**Caenorhabditis elegans CELE_T01B7.5 (Sas10 C-terminal domain-containing protein)**

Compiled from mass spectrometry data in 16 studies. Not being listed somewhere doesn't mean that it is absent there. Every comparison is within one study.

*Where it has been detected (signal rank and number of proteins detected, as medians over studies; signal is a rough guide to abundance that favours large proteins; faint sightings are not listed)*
gonad: rank 850 of 2500 (1 study)
whole organism: rank 1800 of 4500 (5 studies, 1300 to 2900)
young adult: rank 2000 of 5200 (2 studies, 1800 to 2300)
whole body: rank 2200 of 5100 (4 studies, 1700 to 3100)
whole animal: rank 2200 of 5000 (3 studies, 1800 to 2300)

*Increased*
ncl-1 RNAi vs control RNAi at adult day 6 — whole adult Caenorhabditis elegans worms fed E. coli HT115 — 2-fold (n=5)
ncl-1 RNAi vs control RNAi at adult day 12 — whole adult Caenorhabditis elegans worms fed E. coli HT115 — 2.9-fold (n=5)

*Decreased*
day 5 vs day 1 of adulthood, wild type — whole adult C. elegans worms — 1.6-fold (n=4)
adult day 12 vs adult day 2, both control RNAi — whole adult Caenorhabditis elegans worms fed E. coli HT115 — 2.9-fold (n=5)

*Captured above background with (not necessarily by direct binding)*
unmodified C RNA bait vs beads only — streptavidin bead pull-downs from gravid adult Caenorhabditis elegans lysate — 9-fold (n=3)

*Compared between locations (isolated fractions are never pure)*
gonad vs intestine, tissue pooled from five worms — Caenorhabditis elegans — 4-fold higher (n=4)
gonad vs intestine — Caenorhabditis elegans — 18-fold higher (n=3)